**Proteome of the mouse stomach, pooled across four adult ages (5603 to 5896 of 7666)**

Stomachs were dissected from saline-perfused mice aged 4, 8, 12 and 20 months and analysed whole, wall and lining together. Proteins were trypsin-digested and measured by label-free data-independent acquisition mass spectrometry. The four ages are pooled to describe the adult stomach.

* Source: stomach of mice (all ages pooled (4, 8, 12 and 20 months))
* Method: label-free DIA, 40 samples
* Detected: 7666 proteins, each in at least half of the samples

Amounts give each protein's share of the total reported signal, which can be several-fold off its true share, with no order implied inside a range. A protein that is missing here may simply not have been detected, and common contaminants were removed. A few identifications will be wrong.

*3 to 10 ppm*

| Gene name | Description |
| --- | --- |
| A4galt | Lactosylceramide 4-alpha-galactosyltransferase |
| Abcd1 | ATP-binding cassette sub-family D member 1 |
| Acy3 | N-acyl-aromatic-L-amino acid amidohydrolase (carboxylate-forming) |
| Adam9 | Disintegrin and metalloproteinase domain-containing protein 9 |
| Aktip | AKT-interacting protein |
| Anapc2 | Anaphase-promoting complex subunit 2 |
| Anapc7 | Anaphase-promoting complex subunit 7 |
| Angptl2 | Angiopoietin-related protein 2 |
| Ano9 | Anoctamin-9 |
| Ap3m2 | AP-3 complex subunit mu-2 |
| Ap4e1 | AP-4 complex subunit epsilon-1 |
| Apaf1 | Apoptotic protease-activating factor 1 |
| Apbb1ip | Amyloid beta A4 precursor protein-binding family B member 1-interacting protein |
| Apoc3 | Apolipoprotein C-III |
| Arf3 | ADP-ribosylation factor 3 |
| Arhgap42 | Rho GTPase-activating protein 42 |
| Arhgef6 | Rho guanine nucleotide exchange factor 6 |
| Arid1b | AT-rich interactive domain-containing protein 1B |
| Atad5 | ATPase family AAA domain-containing protein 5 |
| Atf7ip | Activating transcription factor 7-interacting protein 1 |
| Bap1 | Ubiquitin carboxyl-terminal hydrolase BAP1 |
| Bcl2 | Apoptosis regulator Bcl-2 |
| Becn1 | Beclin-1 |
| Borcs5 | BLOC-1-related complex subunit 5 |
| Bptf | Bromodomain PHD finger transcription factor |
| Brd2 | Bromodomain-containing protein 2 |
| Bscl2 | Seipin |
| Bysl | Bystin |
| C1s1 | Complement C1s-1 subcomponent |
| C8b | Complement component C8 beta chain |
| Camk2b | Calcium/calmodulin-dependent protein kinase type II subunit beta |
| Capn6 | Calpain-6 |
| Caskin2 | Caskin-2 |
| Cbll1 | E3 ubiquitin-protein ligase Hakai |
| Ccdc102a | Coiled-coil domain-containing protein 102A |
| Ccdc9 | Coiled-coil domain-containing protein 9 |
| Cd14 | Monocyte differentiation antigen CD14 |
| Cebpzos | Protein CEBPZOS |
| Cers6 | Ceramide synthase 6 |
| Chtf18 | Chromosome transmission fidelity protein 18 homolog |
| Clcn3 | H(+)/Cl(-) exchange transporter 3 |
| Cmtm8 | CKLF-like MARVEL transmembrane domain-containing protein 8 |
| Coa5 | Cytochrome c oxidase assembly factor 5 |
| Cox19 | Cytochrome c oxidase assembly protein COX19 |
| Cry2 | Cryptochrome-2 |
| Ctc1 | CST complex subunit CTC1 |
| Ctr9 | RNA polymerase-associated protein CTR9 homolog |
| Cttnbp2nl | CTTNBP2 N-terminal-like protein |
| Cuzd1 | CUB and zona pellucida-like domain-containing protein 1 |
| Dalrd3 | DALR anticodon-binding domain-containing protein 3 |
| Dcaf1 | DDB1- and CUL4-associated factor 1 |
| Ddr1 | Epithelial discoidin domain-containing receptor 1 |
| Dhrs3 | Short-chain dehydrogenase/reductase 3 |
| Dhtkd1 | 2-oxoadipate dehydrogenase complex component E1 |
| Dhx36 | ATP-dependent DNA/RNA helicase DHX36 |
| Dnajb14 | DnaJ homolog subfamily B member 14 |
| Dock2 | Dedicator of cytokinesis protein 2 |
| Dolpp1 | Dolichyldiphosphatase 1 |
| Dph2 | 2-(3-amino-3-carboxypropyl)histidine synthase subunit 2 |
| Dph5 | Diphthine methyl ester synthase |
| Ebag9 | Receptor-binding cancer antigen expressed on SiSo cells |
| Ebna1bp2 | Probable rRNA-processing protein EBP2 |
| Ecd | Protein ecdysoneless homolog |
| Eepd1 | Endonuclease/exonuclease/phosphatase family domain-containing protein 1 |
| Eif4e3 | Eukaryotic translation initiation factor 4E type 3 |
| Elovl4 | Very long chain fatty acid elongase 4 |
| Emg1 | Ribosomal RNA small subunit methyltransferase NEP1 |
| Enpp5 | Ectonucleotide pyrophosphatase/phosphodiesterase family member 5 |
| Ephx3 | Epoxide hydrolase 3 |
| Erich5 | Glutamate-rich protein 5 |
| Evl | Ena/VASP-like protein |
| Extl2 | Exostosin-like 2 |
| Fads6 | Fatty acid desaturase 6 |
| Fam81a | Protein FAM81A |
| Fam83g | Protein FAM83G |
| Fgf2 | Fibroblast growth factor 2 |
| Fmnl1 | Formin-like protein 1 |
| Focad | Focadhesin |
| Fsd1l | FSD1-like protein |
| Gabarapl1 | Gamma-aminobutyric acid receptor-associated protein-like 1 |
| Gan | Gigaxonin |
| Gas1 | Growth arrest-specific protein 1 |
| Gla | Alpha-galactosidase A |
| Gpat3 | Glycerol-3-phosphate acyltransferase 3 |
| Gramd1b | Protein Aster-B |
| Grk3 | G protein-coupled receptor kinase 3 |
| Gsdmc2 | Gasdermin-C2 |
| Gstm4 | Glutathione S-transferase Mu 4 |
| Gstp2 | Glutathione S-transferase P 2 |
| Gtf3c1 | General transcription factor 3C polypeptide 1 |
| Gtpbp3 | 5-taurinomethyluridine-[tRNA] synthase subunit GTPB3, mitochondrial |
| H2-Q8 | H-2 class I histocompatibility antigen, Q8 alpha chain |
| Hacd2 | Very-long-chain (3R)-3-hydroxyacyl-CoA dehydratase 2 |
| Hck | Tyrosine-protein kinase HCK |
| Hgh1 | Protein HGH1 homolog |
| Hgsnat | Heparan-alpha-glucosaminide N-acetyltransferase |
| Hikeshi | Protein Hikeshi |
| Homer3 | Homer protein homolog 3 |
| Hps5 | BLOC-2 complex member HPS5 |
| Hps6 | BLOC-2 complex member HPS6 |
| Icmt | Protein-S-isoprenylcysteine O-methyltransferase |
| Ifit1bl1 | Interferon-induced protein with tetratricpeptide repeats 1B-like 1 |
| Igfbp2 | Insulin-like growth factor-binding protein 2 |
| Ighv5-17 | Immunoglobulin heavy variable 5-17 |
| Ighv5-9-1 | Immunoglobulin heavy variable 5-9-1 |
| Ighv7-3 | Immunoglobulin heavy variable 7-3 |
| Igkv8-28 | Immunoglobulin kappa variable 8-28 |
| Il36a | Interleukin-36 alpha |
| Ints1 | Integrator complex subunit 1 |
| IntS13 | Integrator complex subunit 13 |
| Ints5 | Integrator complex subunit 5 |
| Ints7 | Integrator complex subunit 7 |
| Irag2 | Inositol 1,4,5-triphosphate receptor associated 2 |
| Itpk1 | Inositol-tetrakisphosphate 1-kinase |
| Jmjd6 | Bifunctional arginine demethylase and lysyl-hydroxylase JMJD6 |
| Kat7 | Histone acetyltransferase KAT7 |
| Kcnmb1 | Calcium-activated potassium channel subunit beta-1 |
| Kdm1b | Lysine-specific histone demethylase 1B |
| Kiaa0319l | Dyslexia-associated protein KIAA0319-like protein |
| Klf4 | Krueppel-like factor 4 |
| Klk14 | Kallikrein-14 |
| Klk8 | Kallikrein-8 |
| Las1l | Ribosomal biogenesis protein LAS1L |
| Lbh | Protein LBH |
| Lemd3 | Inner nuclear membrane protein Man1 |
| Lig3 | DNA ligase 3 |
| Lpcat1 | Lysophosphatidylcholine acyltransferase 1 |
| Lpcat4 | Lysophospholipid acyltransferase LPCAT4 |
| Lrch3 | DISP complex protein LRCH3 |
| Lrmda | Leucine-rich melanocyte differentiation-associated protein |
| Lrrc20 | Leucine-rich repeat-containing protein 20 |
| Lyrm9 | LYR motif-containing protein 9 |
| Mak16 | Protein MAK16 homolog |
| Map2k7 | Dual specificity mitogen-activated protein kinase kinase 7 |
| Mapk8 | Mitogen-activated protein kinase 8 |
| Matn2 | Matrilin-2 |
| Med4 | Mediator of RNA polymerase II transcription subunit 4 |
| Mef2d | Myocyte-specific enhancer factor 2D |
| Mff | Mitochondrial fission factor |
| Mgat1 | Alpha-1,3-mannosyl-glycoprotein 2-beta-N-acetylglucosaminyltransferase |
| Mgl2 | Macrophage galactose N-acetyl-galactosamine-specific lectin 2 |
| Mical2 | [F-actin]-monooxygenase MICAL2 |
| Mid1 | E3 ubiquitin-protein ligase Midline-1 |
| Mif4gd | MIF4G domain-containing protein |
| Mknk1 | MAP kinase-interacting serine/threonine-protein kinase 1 |
| Mms19 | MMS19 nucleotide excision repair protein homolog |
| Morf4l2 | Mortality factor 4-like protein 2 |
| Mrpl30 | Large ribosomal subunit protein uL30m |
| Mst1r | Macrophage-stimulating protein receptor |
| Mto1 | 5-taurinomethyluridine-[tRNA] synthase subunit MTO1, mitochondrial |
| Mtrf1l | Peptide chain release factor 1-like, mitochondrial |
| Mturn | Maturin |
| Mtx3 | Metaxin |
| Myo1f | Unconventional myosin-If |
| Nacad | NAC-alpha domain-containing protein 1 |
| Nadk | NAD kinase |
| Nbea | Neurobeachin |
| Nccrp1 | F-box only protein 50 |
| Ndufa4l2 | NADH dehydrogenase [ubiquinone] 1 alpha subcomplex subunit 4-like 2 |
| Nebl | LIM zinc-binding domain-containing Nebulette |
| Negr1 | Neuronal growth regulator 1 |
| Nelfe | Negative elongation factor E |
| Nes | Nestin |
| Ngp | Neutrophilic granule protein |
| Nle1 | Notchless protein homolog 1 |
| Nme7 | Nucleoside diphosphate kinase homolog 7 |
| Nostrin | Nostrin |
| Npnt | Nephronectin |
| Nr2c2 | Nuclear receptor subfamily 2 group C member 2 |
| Obp2a | Odorant-binding protein 2a |
| Otud7b | OTU domain-containing protein 7B |
| P01654 | Ig kappa chain V-III region PC 2880/PC 1229 |
| Palm3 | Paralemmin-3 |
| Pan3 | PAN2-PAN3 deadenylation complex subunit Pan3 |
| Pank1 | Pantothenate kinase 1 |
| Pard3b | Partitioning defective 3 homolog B |
| Pcdh7 | Protocadherin 7 |
| Pcmtd1 | Protein-L-isoaspartate O-methyltransferase domain-containing protein 1 |
| Pctp | Phosphatidylcholine transfer protein |
| Pdcl | Phosducin-like protein |
| Pde8a | High affinity cAMP-specific and IBMX-insensitive 3',5'-cyclic phosphodiesterase 8A |
| Pdgfrb | Platelet-derived growth factor receptor beta |
| Perp | p53 apoptosis effector related to PMP-22 |
| Pias1 | E3 SUMO-protein ligase PIAS1 |
| Pigu | GPI-anchor transamidase component PIGU |
| Plekha2 | Pleckstrin homology domain-containing family A member 2 |
| Plod2 | Procollagen-lysine,2-oxoglutarate 5-dioxygenase 2 |
| Pmm1 | Phosphomannomutase 1 |
| Pogz | Pogo transposable element with ZNF domain |
| Polr1d | DNA-directed RNA polymerases I and III subunit RPAC2 |
| Polr2d | DNA-directed RNA polymerase II subunit RPB4 |
| Polr3f | DNA-directed RNA polymerase III subunit RPC6 |
| Ppip5k2 | Inositol hexakisphosphate and diphosphoinositol-pentakisphosphate kinase 2 |
| Ppp4r2 | Serine/threonine-protein phosphatase 4 regulatory subunit 2 |
| Prkcz | Protein kinase C zeta type |
| Prom1 | Prominin-1 |
| Prrc2b | Protein PRRC2B |
| Ptn | Pleiotrophin |
| Ptpn13 | Tyrosine-protein phosphatase non-receptor type 13 |
| Ptprd | Receptor-type tyrosine-protein phosphatase delta |
| Ptprs | Receptor-type tyrosine-protein phosphatase S |
| Pwp2 | Periodic tryptophan protein 2 homolog |
| Q3TQI7 | Splicing factor C9orf78 homolog |
| Q5EBG8 | Uncharacterized protein C1orf50 homolog |
| Q9CYS6 | Uncharacterized protein C2orf72 homolog |
| Rabl3 | Rab-like protein 3 |
| Rasa3 | Ras GTPase-activating protein 3 |
| Rbbp5 | Retinoblastoma-binding protein 5 |
| Rbck1 | RanBP-type and C3HC4-type zinc finger-containing protein 1 |
| Rbm42 | RNA-binding protein 42 |
| Rbm4b | RNA-binding protein 4B |
| Rbp7 | Retinoid-binding protein 7 |
| Rbpj | Recombining binding protein suppressor of hairless |
| Rbsn | Rabenosyn-5 |
| Rem1 | GTP-binding protein REM 1 |
| Retnla | Resistin-like alpha |
| Rex1bd | Required for excision 1-B domain-containing protein |
| Rfc1 | Replication factor C subunit 1 |
| Riok3 | Serine/threonine-protein kinase RIO3 |
| Rnf126 | E3 ubiquitin-protein ligase RNF126 |
| Robo2 | Roundabout homolog 2 |
| Rpf1 | Ribosome production factor 1 |
| Rtn1 | Reticulon-1 |
| Rwdd4 | RWD domain-containing protein 4 |
| Scaf11 | SR-related CTD-associated factor 11 |
| Sec22a | Vesicle-trafficking protein SEC22a |
| Secisbp2l | Selenocysteine insertion sequence-binding protein 2-like |
| Sema7a | Semaphorin-7A |
| Serpinb7 | Serpin B7 |
| Slc26a2 | Sulfate transporter |
| Slc2a3 | Solute carrier family 2, facilitated glucose transporter member 3 |
| Slc35a1 | CMP-sialic acid transporter |
| Slc43a3 | Equilibrative nucleobase transporter 1 |
| Slc6a9 | Sodium- and chloride-dependent glycine transporter 1 |
| Slc9a8 | Sodium/hydrogen exchanger 8 |
| Slurp2 | Secreted Ly-6/uPAR domain-containing protein 2 |
| Smc4 | Structural maintenance of chromosomes protein 4 |
| Snrnp27 | U4/U6.U5 small nuclear ribonucleoprotein 27 kDa protein |
| Snx33 | Sorting nexin-33 |
| Spg11 | Spatacsin |
| Srr | Serine racemase |
| Ss18 | Protein SSXT |
| Stag1 | Cohesin subunit SA-1 |
| Stambpl1 | AMSH-like protease |
| Stn1 | CST complex subunit STN1 |
| Ston1 | Stonin-1 |
| Sult1a1 | Sulfotransferase 1A1 |
| Syf2 | Pre-mRNA-splicing factor SYF2 |
| Tanc1 | Protein TANC1 |
| Tapbpl | Tapasin-related protein |
| Tax1bp1 | Tax1-binding protein 1 homolog |
| Tbc1d2b | TBC1 domain family member 2B |
| Tbl3 | Transducin beta-like protein 3 |
| Tex2 | Testis-expressed protein 2 |
| Tk1 | Thymidine kinase, cytosolic |
| Tle5 | TLE family member 5 |
| Tmem129 | E3 ubiquitin-protein ligase TM129 |
| Tmem161a | Transmembrane protein 161A |
| Tmem219 | Insulin-like growth factor-binding protein 3 receptor |
| Tmem41a | Transmembrane protein 41A |
| Toe1 | Target of EGR1 protein 1 |
| Top2a | DNA topoisomerase 2-alpha |
| Trim26 | Tripartite motif-containing protein 26 |
| Tsc2 | Tuberin |
| Tsc22d4 | TSC22 domain family protein 4 |
| Ttc7b | Tetratricopeptide repeat protein 7B |
| Ttl | Tubulin--tyrosine ligase |
| Tulp3 | Tubby-related protein 3 |
| Txndc15 | Thioredoxin domain-containing protein 15 |
| Txnl4a | Thioredoxin-like protein 4A |
| U2af1l4 | Splicing factor U2AF 26 kDa subunit |
| Ubac2 | Ubiquitin-associated domain-containing protein 2 |
| Ube2d1 | Ubiquitin-conjugating enzyme E2 D1 |
| Ubl7 | Ubiquitin-like protein 7 |
| Ublcp1 | Ubiquitin-like domain-containing CTD phosphatase 1 |
| Ubtd2/Ubtd1 | Ubiquitin domain-containing protein 2 |
| Ufsp1 | Ufm1-specific protease 1 |
| Ugt2b17 | UDP-glucuronosyltransferase 2B17 |
| Uhrf2 | E3 ubiquitin-protein ligase UHRF2 |
| Usp32 | Ubiquitin carboxyl-terminal hydrolase 32 |
| Vmac | Vimentin-type intermediate filament-associated coiled-coil protein |
| Vps8 | Vacuolar protein sorting-associated protein 8 homolog |
| Wdfy2 | WD repeat and FYVE domain-containing protein 2 |
| Wipi1 | WD repeat domain phosphoinositide-interacting protein 1 |
| Wtap | Pre-mRNA-splicing regulator WTAP |
| Xiap | E3 ubiquitin-protein ligase XIAP |
| Xrcc1 | DNA repair protein XRCC1 |
| Yif1a | Protein YIF1A |
| Ypel5 | Protein yippee-like 5 |
| Zc3h14 | Zinc finger CCCH domain-containing protein 14 |
| Zhx2 | Zinc fingers and homeoboxes protein 2 |
| Znf598 | E3 ubiquitin-protein ligase ZNF598 |
| Znf800 | Zinc finger protein 800 |
| Zng1 | Zinc-regulated GTPase metalloprotein activator 1 |